Sus scrofa SLA-8, Ig-like domain-containing protein

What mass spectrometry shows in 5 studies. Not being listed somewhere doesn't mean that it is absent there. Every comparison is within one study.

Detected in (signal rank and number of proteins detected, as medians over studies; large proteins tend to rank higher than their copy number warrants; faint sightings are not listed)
• lung | #1500 of 4600 (1 study)
• lung | #2600 of 6100 (1 study)
• cecum | #2100 of 3500 (1 study)
• endometrium | #2600 of 5100 (1 study)
• anterior pituitary cells | #3400 of 6400 (1 study)